# SAC3 family protein A (SAC3A), Arabidopsis thaliana

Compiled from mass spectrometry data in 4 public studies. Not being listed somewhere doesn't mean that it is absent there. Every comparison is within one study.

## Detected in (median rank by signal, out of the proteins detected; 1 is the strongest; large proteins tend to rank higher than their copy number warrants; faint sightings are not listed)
- whole plant — #6200 of 10000 (1 study)

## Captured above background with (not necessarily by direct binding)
- streptavidin pull-downs from biotin-treated 7-day-old Arabidopsis thaliana seedlings | GBPL3-TurboID-3HA pull-down vs wild-type control pull-down | quantified only in GBPL3 bait (n=2)
- streptavidin pull-downs from 10-day-old Arabidopsis thaliana seedlings | ACINUS-TurboID vs TurboID-YFP control | 13-fold (n=3)
- streptavidin pull-downs from 10-day-old Arabidopsis thaliana seedlings | ACINUSΔRSB-TurboID vs TurboID-YFP control | 7.8-fold (n=3)
- streptavidin pull-downs from 10-day-old Arabidopsis thaliana seedlings | PININ-TurboID vs TurboID-YFP control | quantified only in PININ-TurboID (n=3)
- streptavidin pull-downs from 10-day-old Arabidopsis thaliana seedlings | SR45-TurboID vs TurboID-YFP control | quantified only in SR45-TurboID (n=3)
- streptavidin pull-downs from biotin-treated Arabidopsis thaliana seedlings expressing TurboID fusions | ACINUS ΔRSB-TurboID pull-down vs YFP-TurboID control | 4.2-fold (n=3)
- streptavidin pull-downs from biotin-treated Arabidopsis thaliana seedlings expressing TurboID fusions | RSB-TurboID pull-down vs YFP-TurboID control | 5.2-fold (n=3)